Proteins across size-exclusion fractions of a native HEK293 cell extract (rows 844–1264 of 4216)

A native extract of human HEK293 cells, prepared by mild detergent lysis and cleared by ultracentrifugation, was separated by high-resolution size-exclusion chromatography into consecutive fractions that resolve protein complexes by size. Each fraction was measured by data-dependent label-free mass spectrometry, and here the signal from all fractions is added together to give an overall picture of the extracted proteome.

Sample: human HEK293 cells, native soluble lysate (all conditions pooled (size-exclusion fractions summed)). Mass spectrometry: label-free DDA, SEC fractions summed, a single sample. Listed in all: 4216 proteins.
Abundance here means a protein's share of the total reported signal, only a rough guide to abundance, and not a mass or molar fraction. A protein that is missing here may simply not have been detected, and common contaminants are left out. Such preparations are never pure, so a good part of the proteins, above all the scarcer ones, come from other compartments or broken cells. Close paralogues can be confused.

H1-10: 170 ppm; USP7: 170 ppm; PPP2R2A: 170 ppm; PTPN1: 170 ppm; COPS3: 170 ppm; SLIRP: 170 ppm; MYH14: 170 ppm; XPNPEP1: 170 ppm; IQGAP2: 170 ppm; TRIP13: 170 ppm; MTAP: 170 ppm; SULT1A1/SULT1A2: 170 ppm; RPL9: 170 ppm; CPOX: 170 ppm; BTF3L4: 170 ppm; GRPEL1: 170 ppm; TWF1: 170 ppm; SAMM50: 170 ppm; DNAJA2: 170 ppm; STX7: 170 ppm; PLD3: 170 ppm; PGAM5: 170 ppm; UBQLN1: 170 ppm; HDAC1: 170 ppm; CDC42: 170 ppm; HEXA: 170 ppm.
ERP44: 170 ppm; IVD: 170 ppm; NLN: 170 ppm; AP1M1: 170 ppm; SRP9: 170 ppm; RPA2: 170 ppm; WDR77: 170 ppm; ATP2B1: 170 ppm; EML4: 170 ppm; NMT1: 170 ppm; SAR1A: 170 ppm; SLC33A1: 160 ppm; PSMD14: 160 ppm; DYNLRB1/DYNLRB2: 160 ppm; SEC63: 160 ppm; ACADSB: 160 ppm; EIF1AX/EIF1AY: 160 ppm; UTRN: 160 ppm; RPS15A: 160 ppm; EIF2S3/EIF2S3B: 160 ppm; BUB3: 160 ppm; CNN3: 160 ppm; CMPK1: 160 ppm; AFG3L2: 160 ppm; PACSIN2: 160 ppm; TTN: 160 ppm.
SRPRA: 160 ppm; CTH: 160 ppm; NSDHL: 160 ppm; MPST: 160 ppm; POLDIP2: 160 ppm; COX7A2: 160 ppm; SSR4: 160 ppm; ACO1: 160 ppm; MAGOH: 160 ppm; GPS1: 160 ppm; CNOT1: 160 ppm; NDUFV1: 160 ppm; NCLN: 160 ppm; ALDH5A1: 160 ppm; MTHFD1L: 160 ppm; VAT1: 160 ppm; PPM1G: 160 ppm; CISD2: 160 ppm; VAMP3: 160 ppm; AGK: 160 ppm; UBE2K: 160 ppm; ALDH3A2: 160 ppm; TMED4: 160 ppm; H4C1: 160 ppm; PSPC1: 160 ppm; CAPN2: 160 ppm.
ALDH1A2: 160 ppm; GSTM3: 150 ppm; MSH6: 150 ppm; CHMP4B: 150 ppm; COPG2: 150 ppm; UCHL3: 150 ppm; TUBA1A: 150 ppm; MRPS7: 150 ppm; ENAH: 150 ppm; UBE2M: 150 ppm; TXLNG: 150 ppm; NCAPH: 150 ppm; GOLM1: 150 ppm; MYBBP1A: 150 ppm; CSK: 150 ppm; FANCI: 150 ppm; BAG2: 150 ppm; SLC25A10: 150 ppm; HDDC2: 150 ppm; POR: 150 ppm; POFUT1: 150 ppm; DAP3: 150 ppm; PSME1: 150 ppm; DPYSL3: 150 ppm; LAMC1: 150 ppm; TXNDC12: 150 ppm.
SNX6: 150 ppm; AASS: 150 ppm; HNRNPUL1: 150 ppm; EBP: 150 ppm; TPD52: 150 ppm; ATAD1: 150 ppm; IDH3B: 150 ppm; PFDN1: 150 ppm; SNRPA1: 150 ppm; DYNC1I2: 150 ppm; LAMB1: 150 ppm; POLA1: 150 ppm; P4HA1: 150 ppm; NT5DC1: 150 ppm; DAD1: 150 ppm; ANP32E: 150 ppm; MTPN: 150 ppm; GNL3: 150 ppm; CYFIP1: 150 ppm; EIF2S1: 150 ppm; DNAJC2: 140 ppm; RDH11: 140 ppm; CAPN1: 140 ppm; DDX1: 140 ppm; SF1: 140 ppm; PGRMC2: 140 ppm.
TCERG1: 140 ppm; FAF2: 140 ppm; ELOC: 140 ppm; SH3GLB2: 140 ppm; ITCH: 140 ppm; GRHPR: 140 ppm; AHCYL1: 140 ppm; MRPS27: 140 ppm; GFM1: 140 ppm; NDRG3: 140 ppm; NAA25: 140 ppm; RCC1: 140 ppm; NDUFAB1: 140 ppm; CTNNA1: 140 ppm; EIF4E: 140 ppm; SNRPF: 140 ppm; ATXN10: 140 ppm; SNRPE: 140 ppm; WNK1: 140 ppm; RPL28: 140 ppm; FKBP10: 140 ppm; NEDD4: 140 ppm; EIF5B: 140 ppm; MYL1/MYL3: 140 ppm; PAFAH1B2: 140 ppm; AARS2: 140 ppm.
SF3B1: 140 ppm; COPS5: 140 ppm; SMARCD2: 140 ppm; SERPINB6: 140 ppm; SUCLG2: 140 ppm; NAA50: 140 ppm; SRP72: 140 ppm; COPE: 140 ppm; MRPS23: 140 ppm; HGS: 140 ppm; RPL35A: 130 ppm; UGP2: 130 ppm; EPS15L1: 130 ppm; NDUFB10: 130 ppm; PITPNB: 130 ppm; PAPSS1: 130 ppm; ACOT1/ACOT2: 130 ppm; CRABP2: 130 ppm; MTHFD2: 130 ppm; NDUFAF2: 130 ppm; IRGQ: 130 ppm; SRI: 130 ppm; SARS2: 130 ppm; DPYSL5: 130 ppm; MMUT: 130 ppm; AGPS: 130 ppm.
GGH: 130 ppm; PAFAH1B1: 130 ppm; NADK2: 130 ppm; SMS: 130 ppm; SH3GL1: 130 ppm; ATXN2L: 130 ppm; MCCC2: 130 ppm; CBS: 130 ppm; SNRPD2: 130 ppm; GRB2: 130 ppm; METAP2: 130 ppm; TM9SF2: 130 ppm; SPART: 130 ppm; ACTR2: 130 ppm; UBA6: 130 ppm; TXNL1: 130 ppm; CISD1: 130 ppm; DENR: 130 ppm; RRM2: 130 ppm; ATP5MF: 130 ppm; DDX46: 130 ppm; TMEM109: 130 ppm; CYB5A: 130 ppm; TWF2: 130 ppm; SEC61A1: 130 ppm; SKP1: 130 ppm.
SCAMP2: 130 ppm; NENF: 130 ppm; EIF4B: 130 ppm; FDXR: 130 ppm; MAT2B: 130 ppm; HIBCH: 130 ppm; NDUFA4: 130 ppm; FKBP5: 130 ppm; GSR: 130 ppm; ABCD3: 120 ppm; SEC24C: 120 ppm; DBN1: 120 ppm; CLTB: 120 ppm; EIF4A2: 120 ppm; SACM1L: 120 ppm; EIF3J: 120 ppm; UQCRQ: 120 ppm; OGT: 120 ppm; MYO6: 120 ppm; CDK4: 120 ppm; MCMBP: 120 ppm; DFFA: 120 ppm; DSTN: 120 ppm; PSMD10: 120 ppm; AASDHPPT: 120 ppm; TRIM25: 120 ppm.
PDLIM5: 120 ppm; POGLUT3: 120 ppm; SKIC8: 120 ppm; HDHD5: 120 ppm; HMOX2: 120 ppm; LSM8: 120 ppm; DBI: 120 ppm; VPS35: 120 ppm; NUP155: 120 ppm; COPZ1: 120 ppm; NAE1: 120 ppm; FAM3C: 120 ppm; NUDT21: 120 ppm; SART3: 120 ppm; PRKCD: 120 ppm; AP1G1: 120 ppm; CWF19L1: 120 ppm; ACADVL: 120 ppm; MRPL37: 120 ppm; TAF6: 120 ppm; COPS8: 120 ppm; SARNP: 120 ppm; UBE2O: 120 ppm; NDUFA5: 120 ppm; EIF2B1: 120 ppm; KATNAL2: 120 ppm.
SNX1: 120 ppm; PIN1: 120 ppm; TIMM44: 120 ppm; NDUFA8: 120 ppm; RPA3: 120 ppm; RBM8A: 120 ppm; IDI1: 120 ppm; CLIP1: 120 ppm; MESD: 120 ppm; CERS2: 110 ppm; STK26: 110 ppm; MT-ATP6: 110 ppm; TST: 110 ppm; ABHD10: 110 ppm; HNRNPA1/HNRNPA1L2: 110 ppm; TRMT10C: 110 ppm; AFDN: 110 ppm; TM9SF3: 110 ppm; NDUFA9: 110 ppm; NRDC: 110 ppm; MTA2: 110 ppm; FAM136A: 110 ppm; XPO7: 110 ppm; TIPRL: 110 ppm; CUL4B: 110 ppm; GNPDA1: 110 ppm.
HK2: 110 ppm; LRRFIP1: 110 ppm; PRPF19: 110 ppm; UBL4A: 110 ppm; SCFD1: 110 ppm; DHFR: 110 ppm; MRTO4: 110 ppm; PLCG1: 110 ppm; COMT: 110 ppm; HMBS: 110 ppm; BOLA2: 110 ppm; CBR3: 110 ppm; OGFR: 110 ppm; PFKL: 110 ppm; CALD1: 110 ppm; BYSL: 110 ppm; BCAT2: 110 ppm; SNX5: 110 ppm; ELP1: 110 ppm; SCP2: 110 ppm; CARS2: 110 ppm; OCIAD1: 110 ppm; DHX15: 110 ppm; AIP: 110 ppm; MIPEP: 110 ppm; COLGALT1: 110 ppm.
ARPC2: 110 ppm; CNP: 110 ppm; ALDH4A1: 110 ppm; PPID: 110 ppm; CAT: 110 ppm; PGP: 110 ppm; CADM1: 110 ppm; SF3A2: 110 ppm; DYNLL2: 110 ppm; GPHN: 110 ppm; HINT2: 110 ppm; UPF1: 110 ppm; TARS2: 110 ppm; COPS7A: 110 ppm; PRKAR2A: 110 ppm; LARP1: 110 ppm; IDE: 110 ppm; CYCS: 100 ppm; TACO1: 100 ppm; EPB41: 100 ppm; TCEA1: 100 ppm; SRRT: 100 ppm; CYRIB: 100 ppm; ADPRS: 100 ppm; GFPT1: 100 ppm; MRPL13: 100 ppm.
SCAMP1: 100 ppm; SRSF1: 100 ppm; G3BP1: 100 ppm; ACP1: 100 ppm; PBK: 100 ppm; TOMM20: 100 ppm; SH3GLB1: 100 ppm; WDHD1: 100 ppm; TIAL1: 100 ppm; RNASEH2A: 100 ppm; NHLRC2: 100 ppm; PSMF1: 100 ppm; SHMT1: 100 ppm; RAB8A: 100 ppm; CDC73: 100 ppm; CCAR1: 100 ppm; POGLUT2: 100 ppm; CTSB: 100 ppm; EMC2: 100 ppm; CFL2: 100 ppm; BIRC6: 99 ppm; KYAT3: 99 ppm; LSM2: 99 ppm; CPSF6: 99 ppm; TXNRD2: 99 ppm; ACBD3: 99 ppm.
MRPL15: 99 ppm; COA3: 98 ppm; CLNS1A: 98 ppm; RANBP3: 98 ppm; MRPL43: 98 ppm; ACSS1: 98 ppm; GEMIN5: 98 ppm; DNAJC9: 98 ppm; PPP1R8: 98 ppm; NDUFA13: 98 ppm; TMED2: 97 ppm; UQCRH: 97 ppm; PTRH2: 97 ppm; CDO1: 97 ppm; BLVRB: 97 ppm; B2M: 97 ppm; TSN: 97 ppm; HSD17B12: 97 ppm; CPVL: 96 ppm; PITHD1: 96 ppm; PPT1: 96 ppm; LRPAP1: 96 ppm; TTC1: 96 ppm; HIBADH: 96 ppm; MRPS2: 95 ppm; HEBP2: 95 ppm.
PDCL3: 94 ppm; EFHD2: 94 ppm; LAMP2: 94 ppm; ABCB7: 94 ppm; UBE2S: 94 ppm; RPL38: 94 ppm; GAPVD1: 94 ppm; TIMM13: 93 ppm; UBE2D3/UBE2D2: 93 ppm; MYCBP: 93 ppm; CAST: 93 ppm; UBE2I: 93 ppm; NUMA1: 93 ppm; SBDS: 93 ppm; DCTN3: 93 ppm; MRPS34: 93 ppm; DDRGK1: 92 ppm; MANF: 92 ppm; NDUFS8: 92 ppm; ARMT1: 92 ppm; NLE1: 92 ppm; TLE3: 92 ppm; MRE11: 92 ppm; KGD4: 92 ppm; RNF20: 92 ppm; ALDOC: 91 ppm.
ATPAF1: 91 ppm; NCKAP1: 91 ppm; TXNDC17: 91 ppm; PNPT1: 91 ppm; ACTL6A: 91 ppm.